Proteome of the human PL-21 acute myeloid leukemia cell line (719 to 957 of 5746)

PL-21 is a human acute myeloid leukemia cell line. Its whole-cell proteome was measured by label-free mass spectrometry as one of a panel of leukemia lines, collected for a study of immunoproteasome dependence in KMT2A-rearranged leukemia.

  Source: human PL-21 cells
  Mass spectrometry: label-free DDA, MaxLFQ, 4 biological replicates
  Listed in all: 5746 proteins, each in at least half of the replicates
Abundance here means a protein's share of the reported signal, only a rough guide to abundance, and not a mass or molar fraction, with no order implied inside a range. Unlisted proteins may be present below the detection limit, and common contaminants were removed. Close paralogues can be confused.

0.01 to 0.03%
  ABCF2 ATP-binding cassette sub-family F member 2
  ABHD14B Putative protein-lysine deacylase ABHD14B
  ACAD9 Complex I assembly factor ACAD9, mitochondrial
  ACADVL Very long-chain specific acyl-CoA dehydrogenase, mitochondrial
  ACSL1 Long-chain-fatty-acid--CoA ligase 1
  ACTBL2 Beta-actin-like protein 2
  ACTL6A Actin-like protein 6A
  ADH5 Alcohol dehydrogenase class-3
  ADSL Adenylosuccinate lyase
  AGPS Alkyldihydroxyacetonephosphate synthase, peroxisomal
  AIMP1 Aminoacyl tRNA synthase complex-interacting multifunctional protein 1
  AIMP2 Aminoacyl tRNA synthase complex-interacting multifunctional protein 2
  AKR1B1 Aldo-keto reductase family 1 member B1
  AKR7A2 Aflatoxin B1 aldehyde reductase member 2
  ANXA11 Annexin A11
  AP2A1 AP-2 complex subunit alpha-1
  API5 Apoptosis inhibitor 5
  ARCN1 Coatomer subunit delta
  ARHGAP1 Rho GTPase-activating protein 1
  ARHGEF1 Rho guanine nucleotide exchange factor 1
  ATL3 Atlastin-3
  ATP1B3 Sodium/potassium-transporting ATPase subunit beta-3
  ATP5F1C ATP synthase F(1) complex subunit gamma, mitochondrial
  ATP5PB ATP synthase peripheral stalk subunit b, mitochondrial
  ATP5PD ATP synthase peripheral stalk subunit d, mitochondrial
  ATP5PO ATP synthase peripheral stalk subunit OSCP, mitochondrial
  ATP6V1C1 V-type proton ATPase subunit C 1
  B4DLN1 Mitochondrial dicarboxylate carrier
  BAG6 Large proline-rich protein BAG6
  BAZ1B Tyrosine-protein kinase BAZ1B
  BID BH3-interacting domain death agonist
  BSG Basigin
  BUB3 Mitotic checkpoint protein BUB3
  BZW1 eIF5-mimic protein 2
  BZW2 eIF5-mimic protein 1
  CALU Calumenin
  CAPN1 Calpain-1 catalytic subunit
  CBX5 Chromobox protein homolog 5
  CDC5L Cell division cycle 5-like protein
  CDK1 Cyclin-dependent kinase 1
  CIP29 CIP29 protein
  CLASP2 CLIP-associating protein 2
  CLINT1 Clathrin interactor 1
  CLUH Clustered mitochondria protein homolog
  CNDP2 Cytosolic non-specific dipeptidase
  CNOT1 CCR4-NOT transcription complex subunit 1
  COLGALT1 Procollagen galactosyltransferase 1
  COPE Coatomer subunit epsilon
  COX5B Cytochrome c oxidase subunit 5B, mitochondrial
  CPNE1 Copine-1
  CPSF6 Cleavage and polyadenylation specificity factor subunit 6
  CSNK2A1/CSNK2A3 Casein kinase II subunit alpha
  CSTB Cystatin-B
  CTSC Dipeptidyl peptidase 1
  CYBB NADPH oxidase 2
  CYC1 Cytochrome c1, heme protein, mitochondrial
  DCTN1 Dynactin subunit 1
  DDX18 ATP-dependent RNA helicase DDX18
  DDX6 Probable ATP-dependent RNA helicase DDX6
  DHX30 ATP-dependent RNA helicase DHX30
  DIS3 Exosome complex exonuclease RRP44
  DKC1 H/ACA ribonucleoprotein complex subunit DKC1
  DNAJA2 DnaJ homolog subfamily A member 2
  DNAJC3 DnaJ homolog subfamily C member 3
  DNAJC7 DnaJ homolog subfamily C member 7
  DTYMK Thymidylate kinase
  EDC4 Enhancer of mRNA-decapping protein 4
  EIF1 Eukaryotic translation initiation factor 1
  EIF2A Eukaryotic translation initiation factor 2A
  EIF3H Eukaryotic translation initiation factor 3 subunit H
  EIF3K Eukaryotic translation initiation factor 3 subunit K
  EIF3M Eukaryotic translation initiation factor 3 subunit M
  EIF4G2 Eukaryotic translation initiation factor 4 gamma 2
  EIF5 Eukaryotic translation initiation factor 5
  ELOB Elongin-B
  ENSA Alpha-endosulfine
  ERLIN2 Erlin-2
  ESYT1 Extended synaptotagmin-1
  ETFB Electron transfer flavoprotein subunit beta
  ETHE1 Persulfide dioxygenase ETHE1, mitochondrial
  FAH Fumarylacetoacetase
  FLII Protein flightless-1 homolog
  GMFG Glia maturation factor gamma
  GRK2 Beta-adrenergic receptor kinase 1
  GSN Gelsolin
  GSS Glutathione synthetase
  GSTK1 Glutathione S-transferase kappa 1
  H2AC21 Histone H2A type 2-B
  H3-3A Histone H3.3
  HDAC1 Histone deacetylase 1
  HDHD5 Haloacid dehalogenase-like hydrolase domain-containing 5
  HEATR1 HEAT repeat-containing protein 1
  HK2 Hexokinase-2
  HM13 Signal peptide peptidase
  HMGB3 High mobility group protein B3
  HMGN1 Non-histone chromosomal protein HMG-14
  HNRNPH3 Heterogeneous nuclear ribonucleoprotein H3
  HP1BP3 Heterochromatin protein 1-binding protein 3
  HTATSF1 17S U2 SnRNP complex component HTATSF1
  INPP5D Phosphatidylinositol 3,4,5-trisphosphate 5-phosphatase 1
  ITPA Inosine triphosphate pyrophosphatase
  KCNAB2 Voltage-gated potassium channel subunit beta-2
  KIF5B Kinesin-1 heavy chain
  KPNA3 Importin subunit alpha-4
  LETM1 Mitochondrial proton/calcium exchanger protein
  LMAN1 Protein ERGIC-53
  LMAN2 Vesicular integral-membrane protein VIP36
  LRRC47 Leucine-rich repeat-containing protein 47
  LYAR Cell growth-regulating nucleolar protein
  LYPLA1 Acyl-protein thioesterase 1
  MADD MAP kinase-activating death domain protein
  MANF Mesencephalic astrocyte-derived neurotrophic factor
  MAPK1 Mitogen-activated protein kinase 1
  MBNL1 Muscleblind-like protein 1
  ME2 NAD-dependent malic enzyme, mitochondrial
  MRTO4 mRNA turnover protein 4 homolog
  MSH2 DNA mismatch repair protein Msh2
  MTREX Exosome RNA helicase MTR4
  MYO1F Unconventional myosin-If
  NAP1L4 Nucleosome assembly protein 1-like 4
  NCAPD2 Condensin complex subunit 1
  NDUFS3 NADH dehydrogenase [ubiquinone] iron-sulfur protein 3, mitochondrial
  NIT2 Omega-amidase NIT2
  NME1 Nucleoside diphosphate kinase A
  NPC2 NPC intracellular cholesterol transporter 2
  NUCB2 Nucleobindin-2
  NUP155 Nuclear pore complex protein Nup155
  NUP205 Nuclear pore complex protein Nup205
  NUP98 Nuclear pore complex protein Nup98-Nup96
  OGDH 2-oxoglutarate dehydrogenase complex component E1
  OGT UDP-N-acetylglucosamine--peptide N-acetylglucosaminyltransferase 110 kDa subunit
  OPA1 Dynamin-like GTPase OPA1, mitochondrial
  PAFAH1B3 Platelet-activating factor acetylhydrolase IB subunit alpha1
  PAPSS1 Bifunctional 3'-phosphoadenosine 5'-phosphosulfate synthase 1
  PCNP PEST proteolytic signal-containing nuclear protein
  PDAP1 28 kDa heat- and acid-stable phosphoprotein
  PDCD11 Protein RRP5 homolog
  PDCD5 Programmed cell death protein 5
  PFDN2 Prefoldin subunit 2
  PFDN6 Prefoldin subunit 6
  PGLS 6-phosphogluconolactonase
  PLPBP Pyridoxal phosphate homeostasis protein
  PM20D2 Xaa-Arg dipeptidase
  PPID Peptidyl-prolyl cis-trans isomerase D
  PPP2CA Serine/threonine-protein phosphatase 2A catalytic subunit alpha isoform
  PRKCD Protein kinase C delta type
  PRPF40A Pre-mRNA-processing factor 40 homolog A
  PRPF6 Pre-mRNA-processing factor 6
  PRPS1 Ribose-phosphate pyrophosphokinase 1
  PSIP1 PC4 and SFRS1-interacting protein
  PSMA4 Proteasome subunit alpha type-4
  PSMB7 Proteasome subunit beta type-7
  PSMC3 26S proteasome regulatory subunit 6A
  PSMC5 26S proteasome regulatory subunit 8
  PSMC6 26S proteasome regulatory subunit 10B
  PSMD12 26S proteasome non-ATPase regulatory subunit 12
  PSME3 Proteasome activator complex subunit 3
  PTPRC Receptor-type tyrosine-protein phosphatase C
  PUF60 Poly(U)-binding-splicing factor PUF60
  RAB10 Ras-related protein Rab-10
  RAB2A Ras-related protein Rab-2A
  RAD50 DNA repair protein RAD50
  RAP1GDS1 Rap1 GTPase-GDP dissociation stimulator 1
  RAVER1 Ribonucleoprotein PTB-binding 1
  RB1 Retinoblastoma-associated protein
  RBM39 RNA-binding protein 39
  RCC1 Regulator of chromosome condensation
  RECQL ATP-dependent DNA helicase Q1
  RHOG Rho-related GTP-binding protein RhoG
  RNPEP Aminopeptidase B
  RPL35 Large ribosomal subunit protein uL29
  RPL36AL Ribosomal protein eL42-like
  RPLP1 Large ribosomal subunit protein P1
  RPS26/RPS26P11 Small ribosomal subunit protein eS26
  RPS28 Small ribosomal subunit protein eS28
  RRP12 RRP12-like protein
  RTN4 Reticulon-4
  RTRAF RNA transcription, translation and transport factor protein
  SAFB Scaffold attachment factor B1
  SAFB2 Scaffold attachment factor B2
  SAR1A Small COPII coat GTPase SAR1A
  SEC22B Vesicle-trafficking protein SEC22b
  SEC61A1 Protein transport protein Sec61 subunit alpha isoform 1
  SEPTIN7 Septin-7
  SEPTIN9 Septin-9
  SLC1A5 Neutral amino acid transporter B(0)
  SLC25A5 ADP/ATP translocase 2
  SMARCA4 SWI/SNF-related matrix-associated actin-dependent regulator of chromatin subfamily A member 4
  SMC2 Structural maintenance of chromosomes protein 2
  SMC4 Structural maintenance of chromosomes protein 4
  SNRPA U1 small nuclear ribonucleoprotein A
  SNRPG/SNRPGP15 Small nuclear ribonucleoprotein G
  SNU13 NHP2-like protein 1
  SNX3 Sorting nexin-3
  SON Protein SON
  SORD Sorbitol dehydrogenase
  SPN Leukosialin
  SRCAP Helicase SRCAP
  SRM Spermidine synthase
  SSBP1 Single-stranded DNA-binding protein, mitochondrial
  STOML2 Stomatin-like protein 2, mitochondrial
  STT3B Dolichyl-diphosphooligosaccharide--protein glycosyltransferase subunit STT3B
  SUGT1 Protein SGT1 homolog
  TAF15 TATA-binding protein-associated factor 2N
  TCEA1 Transcription elongation factor A protein 1
  TCERG1 Transcription elongation regulator 1
  THOP1 Thimet oligopeptidase
  TIMM44 Mitochondrial import inner membrane translocase subunit TIM44
  TMA7 Translation machinery-associated protein 7
  TMED10 Transmembrane emp24 domain-containing protein 10
  TNPO3 Transportin-3
  TOMM70 Mitochondrial import receptor subunit TOM70
  TOP2A DNA topoisomerase 2-alpha
  TOR1AIP1 Torsin-1A-interacting protein 1
  TRIM25 E3 ubiquitin/ISG15 ligase TRIM25
  TSN Translin
  TUBB8/TUBB8B Tubulin beta-8 chain
  U2SURP U2 snRNP-associated SURP motif-containing protein
  UBA6 Ubiquitin-like modifier-activating enzyme 6
  UBE2D3/UBE2D2 Ubiquitin-conjugating enzyme E2 D3
  UBE2K Ubiquitin-conjugating enzyme E2 K
  UBTF Nucleolar transcription factor 1
  UCHL3 Ubiquitin carboxyl-terminal hydrolase isozyme L3
  UGGT1 UDP-glucose:glycoprotein glucosyltransferase 1
  UGP2 UTP--glucose-1-phosphate uridylyltransferase
  UHRF1 E3 ubiquitin-protein ligase UHRF1
  UMPS Uridine 5'-monophosphate synthase
  UNC13D Protein unc-13 homolog D
  USP10 Ubiquitin carboxyl-terminal hydrolase 10
  USP39 Ubiquitin carboxyl-terminal hydrolase 39
  VASP Vasodilator-stimulated phosphoprotein
  VRK1 Serine/threonine-protein kinase VRK1
  WARS1 Tryptophan--tRNA ligase, cytoplasmic
  WBP11 WW domain-binding protein 11
  WDR11 WD repeat-containing protein 11
  XPO5 Exportin-5
  XRN2 5'-3' exoribonuclease 2
  ZC3HAV1 Zinc finger CCCH-type antiviral protein 1
  ZNF207 BUB3-interacting and GLEBS motif-containing protein ZNF207